Large ribosomal subunit protein uL30 (rpmD), Bacillus subtilis

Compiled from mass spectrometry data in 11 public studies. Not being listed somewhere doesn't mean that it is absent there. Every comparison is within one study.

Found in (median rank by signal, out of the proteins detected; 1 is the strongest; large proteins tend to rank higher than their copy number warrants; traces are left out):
• cultured cells	no. 130 of 1700 (8 studies, middle half 45 to 290)
• spores and germinating cells	no. 420 of 1500 (1 study)
• spores	no. 500 of 1500 (2 studies, 450 to 550)

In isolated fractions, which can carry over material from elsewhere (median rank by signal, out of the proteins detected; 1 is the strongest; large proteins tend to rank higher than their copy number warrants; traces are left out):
• cultured cells, soluble fraction	no. 88 of 1700 (1 study)

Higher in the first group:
• 75 g/L surfactin (10 min) vs untreated [Bacillus subtilis strain 168 (KM0) cells grown in mineral salt medium]: 1.7x (n=3)
• 3% ethanol (60 min) vs untreated, in stressosome deletion strain [Bacillus subtilis PY79 cells with clean deletion of rsbRA-rsbS and all other stressosome components]: 1.9x (n=3)
• 3% ethanol (60 min) vs untreated, in rsbRA/rsbS stop-codon strain [Bacillus subtilis PY79 cells with stop codons in rsbRA and rsbS and deletion of other stressosome components]: 2.6x (n=3)

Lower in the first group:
• 60 min at 54 °C vs before heat shock, wild type [Bacillus subtilis cultures grown in LB medium at 37 °C]: 2.2x (n=3)
• transition phase vs late exponential phase, wild type [Bacillus subtilis 168 cells grown in LB]: 2.2x (n=4)